# A0A480X877 – Transforming growth factor-beta-induced protein ig-h3, Sus scrofa

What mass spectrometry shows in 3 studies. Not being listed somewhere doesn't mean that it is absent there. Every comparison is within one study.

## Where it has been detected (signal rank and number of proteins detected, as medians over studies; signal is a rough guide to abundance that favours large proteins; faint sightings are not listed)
  small intestine submucosa [rank 17 of 1300 (1 study)]
  vocal fold [rank 170 of 1600 (1 study)]
  heart [rank 520 of 1400 (1 study)]
  pituitary gland [rank 2200 of 6400 (1 study)]